NCU07808, ABM domain-containing protein in Neurospora crassa

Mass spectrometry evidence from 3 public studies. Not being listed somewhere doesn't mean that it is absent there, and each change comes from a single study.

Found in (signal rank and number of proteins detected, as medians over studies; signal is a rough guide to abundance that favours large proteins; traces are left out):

* mycelium | no. 1000 of 3600 (1 study)
* cultured cells | no. 1100 of 3200 (2 studies, 420 to 1800)
* conidia | no. 1800 of 3600 (1 study)